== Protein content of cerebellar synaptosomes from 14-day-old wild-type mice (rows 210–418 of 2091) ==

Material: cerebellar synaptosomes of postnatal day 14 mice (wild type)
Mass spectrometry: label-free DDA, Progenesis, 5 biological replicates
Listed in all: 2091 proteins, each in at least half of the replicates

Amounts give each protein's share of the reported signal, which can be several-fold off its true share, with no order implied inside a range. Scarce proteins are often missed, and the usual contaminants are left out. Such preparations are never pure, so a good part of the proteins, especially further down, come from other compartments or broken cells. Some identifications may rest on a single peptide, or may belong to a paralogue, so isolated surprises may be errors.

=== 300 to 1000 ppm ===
gene,name,annotated_in
Aak1,AP2-associated protein kinase 1,cell membrane and membrane
Aars1,"Alanine--tRNA ligase, cytoplasmic",cytoplasm and nucleus
Acly,ATP-citrate synthase,cytoplasm and cytosol
Acsbg1,Long-chain-fatty-acid--CoA ligase ACSBG1,cytoplasm and cytoplasmic vesicle
Actn4,Alpha-actinin-4,nucleus and cytoplasm
Actr1a,Alpha-centractin,cytoplasm and cytoskeleton
Actr3,Actin-related protein 3,cytoplasm and cytoskeleton
Adh5,Alcohol dehydrogenase class-3,cytoplasm
Aifm1,"Apoptosis-inducing factor 1, mitochondrial",mitochondrion and cytoplasm
Akap12,A-kinase anchor protein 12,cytoplasm and cytoskeleton
Aldh2,"Aldehyde dehydrogenase, mitochondrial",mitochondrion
Aldh5a1,"Succinate-semialdehyde dehydrogenase, mitochondrial",mitochondrion
Aldh6a1,"Methylmalonate-semialdehyde/malonate-semialdehyde dehydrogenase [acylating], mitochondrial",mitochondrion
Amph,Amphiphysin,cytoplasmic vesicle and secretory vesicle
Ank1,Ankyrin-1,cytoplasm and cytoskeleton
Ank3,Ankyrin-3,cytoplasm and cytoskeleton
Anxa6,Annexin A6,cytoplasm and melanosome
Ap2a1,AP-2 complex subunit alpha-1,cell membrane and membrane
Ap2a2,AP-2 complex subunit alpha-2,cell membrane and membrane
Ap2b1,AP-2 complex subunit beta,cell membrane and membrane
Ap2m1,AP-2 complex subunit mu,cell membrane and membrane
Ap3b2,AP-3 complex subunit beta-2,cytoplasmic vesicle and clathrin-coated vesicle membrane
Arf3,ADP-ribosylation factor 3,Golgi and cytoplasm
Arl8b,ADP-ribosylation factor-like protein 8B,late endosome membrane and lysosome
Atp5f1c,"ATP synthase F(1) complex subunit gamma, mitochondrial",mitochondrion
Bcas1,Breast carcinoma-amplified sequence 1 homolog,cytoplasm
Bdh1,"D-beta-hydroxybutyrate dehydrogenase, mitochondrial",mitochondrion
Cadm2,Cell adhesion molecule 2,cell membrane and synapse
Cadm4,Cell adhesion molecule 4,membrane
Camk2b,Calcium/calmodulin-dependent protein kinase type II subunit beta,cytoplasm and cytoskeleton
Camk2d,Calcium/calmodulin-dependent protein kinase type II subunit delta,cell membrane and sarcolemma
Cand1,Cullin-associated NEDD8-dissociated protein 1,cytoplasm and nucleus
Cap1,Adenylyl cyclase-associated protein 1,cell membrane
Capzb,F-actin-capping protein subunit beta,cytoplasm and cytoskeleton
Cct3,T-complex protein 1 subunit gamma,cytoplasm
Cct4,T-complex protein 1 subunit delta,cytoplasm and melanosome
Cct5,T-complex protein 1 subunit epsilon,cytoplasm and cytoskeleton
Cct6a,T-complex protein 1 subunit zeta,cytoplasm
Cct7,T-complex protein 1 subunit eta,cytoplasm
Cct8,T-complex protein 1 subunit theta,cytoplasm and cytoskeleton
Cd47,Leukocyte surface antigen CD47,cell membrane
Cdc42,Cell division control protein 42 homolog,cell membrane and midbody
Cend1,Cell cycle exit and neuronal differentiation protein 1,membrane
Chchd3,MICOS complex subunit Mic19,mitochondrion and cytoplasm
Ckap4,Cytoskeleton-associated protein 4,endoplasmic reticulum and cell membrane
Clasp2,CLIP-associating protein 2,cytoplasm and cytoskeleton
Cltb,Clathrin light chain B,cytoplasmic vesicle membrane and membrane
Cndp2,Cytosolic non-specific dipeptidase,cytoplasm
Cnrip1,CB1 cannabinoid receptor-interacting protein 1,
Cox7a2,"Cytochrome c oxidase subunit 7A2, mitochondrial",mitochondrion
Csnk2a1,Casein kinase II subunit alpha,nucleus
Ctnnb1,Catenin beta-1,cytoplasm and nucleus
Dbnl,Drebrin-like protein,cytoplasm and cytoskeleton
Dclk1,Serine/threonine-protein kinase DCLK1,
Dctn1,Dynactin subunit 1,cytoplasm and cytoskeleton
Dctn2,Dynactin subunit 2,cytoplasm and cytoskeleton
Dcx,Neuronal migration protein doublecortin,cytoplasm and cell projection
Dip2b,Disco-interacting protein 2 homolog B,cell projection and dendrite
Dlat,"Dihydrolipoyllysine-residue acetyltransferase component of pyruvate dehydrogenase complex, mitochondrial",mitochondrion
Dmxl2,DmX-like protein 2,cytoplasmic vesicle and secretory vesicle
Dnm1l,Dynamin-1-like protein,cytoplasm and cytosol
Dpp6,A-type potassium channel modulatory protein DPP6,cell membrane
Eef1d,Elongation factor 1-delta,nucleus
Ehd1,EH domain-containing protein 1,recycling endosome membrane and early endosome membrane
Eif4h,Eukaryotic translation initiation factor 4H,cytoplasm and perinuclear region
Epb41,Protein 4.1,nucleus and cytoplasm
Epb41l1,Band 4.1-like protein 1,cytoplasm and cytoskeleton
Erc1,ELKS/Rab6-interacting/CAST family member 1,cytoplasm and cytoskeleton
Etfa,"Electron transfer flavoprotein subunit alpha, mitochondrial",mitochondrion
Etfdh,"Electron transfer flavoprotein-ubiquinone oxidoreductase, mitochondrial",mitochondrion
Flna,Filamin-A,cytoplasm and cell cortex
Ganab,Neutral alpha-glucosidase AB,endoplasmic reticulum and Golgi
Gap43,Neuromodulin,cell membrane and cell projection
Gatd3,"Glutamine amidotransferase-like class 1 domain-containing protein 3, mitochondrial",mitochondrion
Gdi2,Rab GDP dissociation inhibitor beta,cytoplasm and membrane
Gfap,Glial fibrillary acidic protein,cytoplasm
Glg1,Golgi apparatus protein 1,cell membrane and Golgi
Glrx5,"Glutaredoxin-related protein 5, mitochondrial",mitochondrion
Gnai2,Guanine nucleotide-binding protein G(i) subunit alpha-2,cytoplasm and cytoskeleton
Gnas,Guanine nucleotide-binding protein G(s) subunit alpha isoforms short,cell membrane
Gng2,Guanine nucleotide-binding protein G(I)/G(S)/G(O) subunit gamma-2,cell membrane
Gng3,Guanine nucleotide-binding protein G(I)/G(S)/G(O) subunit gamma-3,cell membrane
Got1,"Aspartate aminotransferase, cytoplasmic",cytoplasm
Gpd2,"Glycerol-3-phosphate dehydrogenase, mitochondrial",mitochondrion
Gpi,Glucose-6-phosphate isomerase,cytoplasm and secreted
Hadha,"Trifunctional enzyme subunit alpha, mitochondrial",mitochondrion
Hepacam,Hepatic and glial cell adhesion molecule,cytoplasm and cell membrane
Hint1,Adenosine 5'-monophosphoramidase HINT1,cytoplasm and nucleus
Hsd17b4,Peroxisomal multifunctional enzyme type 2,peroxisome
Idh1,Isocitrate dehydrogenase [NADP] cytoplasmic,cytoplasm and cytosol
Idh2,"Isocitrate dehydrogenase [NADP], mitochondrial",mitochondrion
Igsf8,Immunoglobulin superfamily member 8,cell membrane
Impa1,Inositol monophosphatase 1,cytoplasm
Kif5c,Kinesin heavy chain isoform 5C,cytoplasm and cytoskeleton
Lasp1,LIM and SH3 domain protein 1,cytoplasm and cell cortex
Ldha,L-lactate dehydrogenase A chain,cytoplasm
Llgl1,Lethal(2) giant larvae protein homolog 1,early endosome membrane and Golgi
Lrp1,Prolow-density lipoprotein receptor-related protein 1,cell membrane and membrane
Lrpprc,"Leucine-rich PPR motif-containing protein, mitochondrial",mitochondrion and nucleus
Maoa,Amine oxidase [flavin-containing] A,mitochondrion
Mpp3,MAGUK p55 subfamily member 3,apical cell membrane and cell membrane
Mtch2,Mitochondrial carrier homolog 2,mitochondrion
Mtpn,Myotrophin,cytoplasm and nucleus
Myl6,Myosin light polypeptide 6,
Myo5a,Unconventional myosin-Va,
Nap1l4,Nucleosome assembly protein 1-like 4,nucleus and cytoplasm
Napb,Beta-soluble NSF attachment protein,membrane
Nbea,Neurobeachin,membrane and endomembrane system
Ndrg2,Protein NDRG2,cytoplasm and perinuclear region
Ndrg3,Protein NDRG3,
Ndufa12,NADH dehydrogenase [ubiquinone] 1 alpha subcomplex subunit 12,mitochondrion
Ndufa2,NADH dehydrogenase [ubiquinone] 1 alpha subcomplex subunit 2,mitochondrion
Ndufa4,Cytochrome c oxidase subunit NDUFA4,mitochondrion
Ndufa8,NADH dehydrogenase [ubiquinone] 1 alpha subcomplex subunit 8,mitochondrion
Ndufa9,"NADH dehydrogenase [ubiquinone] 1 alpha subcomplex subunit 9, mitochondrial",mitochondrion
Ndufb10,NADH dehydrogenase [ubiquinone] 1 beta subcomplex subunit 10,mitochondrion
Ndufb8,"NADH dehydrogenase [ubiquinone] 1 beta subcomplex subunit 8, mitochondrial",mitochondrion
Ndufb9,NADH dehydrogenase [ubiquinone] 1 beta subcomplex subunit 9,mitochondrion
Ndufs3,"NADH dehydrogenase [ubiquinone] iron-sulfur protein 3, mitochondrial",mitochondrion
Ndufs6,"NADH dehydrogenase [ubiquinone] iron-sulfur protein 6, mitochondrial",mitochondrion
Ndufv1,"NADH dehydrogenase [ubiquinone] flavoprotein 1, mitochondrial",mitochondrion
Ndufv3,"NADH dehydrogenase [ubiquinone] flavoprotein 3, mitochondrial",mitochondrion
Nefl,Neurofilament light polypeptide,cell projection and axon
Nfasc,Neurofascin,cell membrane
Nherf1,Na(+)/H(+) exchange regulatory cofactor NHE-RF1,cytoplasm and apical cell membrane
Npepps,Puromycin-sensitive aminopeptidase,cytoplasm and cytosol
Nrcam,Neuronal cell adhesion molecule,cell membrane and cell projection
Nsfl1c,NSFL1 cofactor p47,nucleus and Golgi
Opa1,"Dynamin-like GTPase OPA1, mitochondrial",mitochondrion
Otub1,Ubiquitin thioesterase OTUB1,cytoplasm
P4hb,Protein disulfide-isomerase,endoplasmic reticulum and melanosome
Pacsin1,Protein kinase C and casein kinase substrate in neurons protein 1,cytoplasm and cell projection
Pcbp1,Poly(rC)-binding protein 1,nucleus and cytoplasm
Pdia6,Protein disulfide-isomerase A6,endoplasmic reticulum and cell membrane
Pfkm,"ATP-dependent 6-phosphofructokinase, muscle type",cytoplasm and cell projection
Pgls,6-phosphogluconolactonase,cytoplasm
Plec,Plectin,cytoplasm and cytoskeleton
Plp1,Myelin proteolipid protein,cell membrane and myelin membrane
Plxnb2,Plexin-B2,cell membrane
Ppib,Peptidyl-prolyl cis-trans isomerase B,endoplasmic reticulum and melanosome
Ppp1ca,Serine/threonine-protein phosphatase PP1-alpha catalytic subunit,cytoplasm and nucleus
Ppp1cb,Serine/threonine-protein phosphatase PP1-beta catalytic subunit,cytoplasm and nucleus
Prdx1,Peroxiredoxin-1,cytoplasm
Prdx6,Peroxiredoxin-6,cytoplasm and lysosome
Prkcb,Protein kinase C beta type,cytoplasm and nucleus
Prkcg,Protein kinase C gamma type,cytoplasm and perinuclear region
Psd3,PH and SEC7 domain-containing protein 3,cell membrane and cell projection
Psma1,Proteasome subunit alpha type-1,cytoplasm and nucleus
Psma5,Proteasome subunit alpha type-5,cytoplasm and nucleus
Psmb6,Proteasome subunit beta type-6,cytoplasm and nucleus
Psmc2,26S proteasome regulatory subunit 7,cytoplasm
Psmd3,26S proteasome non-ATPase regulatory subunit 3,
Purb,Transcriptional regulator protein Pur-beta,nucleus
Rab14,Ras-related protein Rab-14,recycling endosome and early endosome membrane
Rab7a,Ras-related protein Rab-7a,cytoplasmic vesicle and phagosome membrane
Ranbp1,Ran-specific GTPase-activating protein,
Rhoa,Transforming protein RhoA,cell membrane and cytoplasm
Rhob,Rho-related GTP-binding protein RhoB,late endosome membrane and cell membrane
Rpl18,Large ribosomal subunit protein eL18,cytoplasm and cytosol
Rplp0,Large ribosomal subunit protein uL10,nucleus and cytoplasm
Rplp2,Large ribosomal subunit protein P2,
Rps3,Small ribosomal subunit protein uS3,cytoplasm and nucleus
Rps8,Small ribosomal subunit protein eS8,cytoplasm and membrane
Rufy3,Protein RUFY3,cytoplasm and endomembrane system
Scrn1,Secernin-1,cytoplasm
Sdhb,"Succinate dehydrogenase [ubiquinone] iron-sulfur subunit, mitochondrial",mitochondrion
Sec22b,Vesicle-trafficking protein SEC22b,endoplasmic reticulum and Golgi
Septin11,Septin-11,cytoplasm and cytoskeleton
Septin3,Neuronal-specific septin-3,cytoplasm and cytoskeleton
Septin5,Septin-5,cytoplasm and cytoskeleton
Sfxn1,Sideroflexin-1,mitochondrion
Sfxn3,Sideroflexin-3,mitochondrion
Slc12a5,Solute carrier family 12 member 5,cell membrane and cell projection
Slc1a6,Excitatory amino acid transporter 4,cell membrane
Slc3a2,Amino acid transporter heavy chain SLC3A2,apical cell membrane and cell membrane
Slc6a1,Sodium- and chloride-dependent GABA transporter 1,cell membrane and presynapse
Snap91,Clathrin coat assembly protein AP180,cell membrane and membrane
Snca,Alpha-synuclein,cytoplasm and membrane
Sod2,"Superoxide dismutase [Mn], mitochondrial",mitochondrion
Sptb,"Spectrin beta chain, erythrocytic",cytoplasm and cytoskeleton
Srgap2,SLIT-ROBO Rho GTPase-activating protein 2,cell membrane and cell projection
St13,Hsc70-interacting protein,cytoplasm
Stx12,Syntaxin-12,endosome membrane and Golgi
Suclg1,"Succinate--CoA ligase [ADP/GDP-forming] subunit alpha, mitochondrial",mitochondrion
Sv2a,Synaptic vesicle glycoprotein 2A,presynapse and cytoplasmic vesicle
Syn3,Synapsin-3,cytoplasmic vesicle and secretory vesicle
Synj1,Synaptojanin-1,cytoplasm and perinuclear region
Synpr,Synaptoporin,cytoplasmic vesicle and secretory vesicle
Syp,Synaptophysin,cytoplasmic vesicle and secretory vesicle
Syt2,Synaptotagmin-2,cytoplasmic vesicle and secretory vesicle
Tagln3,Transgelin-3,
Thy1,Thy-1 membrane glycoprotein,cell membrane
Timm50,Mitochondrial import inner membrane translocase subunit TIM50,mitochondrion
Tomm70,Mitochondrial import receptor subunit TOM70,mitochondrion
Tpt1,Translationally-controlled tumor protein,cytoplasm
Tst,Thiosulfate sulfurtransferase,mitochondrion
Ube2n,Ubiquitin-conjugating enzyme E2 N,nucleus and cytoplasm
Ubqln2,Ubiquilin-2,cytoplasm and nucleus
Uqcr10,Cytochrome b-c1 complex subunit 9,mitochondrion
Uqcrb,Cytochrome b-c1 complex subunit 7,mitochondrion
Uqcrfs1,"Cytochrome b-c1 complex subunit Rieske, mitochondrial",mitochondrion
Uqcrh,"Cytochrome b-c1 complex subunit 6, mitochondrial",mitochondrion
Uqcrq,Cytochrome b-c1 complex subunit 8,mitochondrion
Vapa,Vesicle-associated membrane protein-associated protein A,endoplasmic reticulum and cell membrane
Vapb,Vesicle-associated membrane protein-associated protein B,endoplasmic reticulum
Vat1l,Synaptic vesicle membrane protein VAT-1 homolog-like,
Vps35,Vacuolar protein sorting-associated protein 35,cytoplasm and membrane
Wdr1,WD repeat-containing protein 1,cytoplasm and cytoskeleton
Ywhab,14-3-3 protein beta/alpha,cytoplasm and melanosome